**Neurospora crassa NCU07320 (Phosphatidylinositol transporter)**

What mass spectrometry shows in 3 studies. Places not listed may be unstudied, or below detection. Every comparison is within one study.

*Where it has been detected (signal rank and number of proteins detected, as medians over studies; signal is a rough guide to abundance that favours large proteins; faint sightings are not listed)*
conidia  rank 1100 of 3600 (1 study)
cultured cells  rank 1100 of 3200 (2 studies, 1000 to 1200)
mycelium  rank 1400 of 3600 (1 study)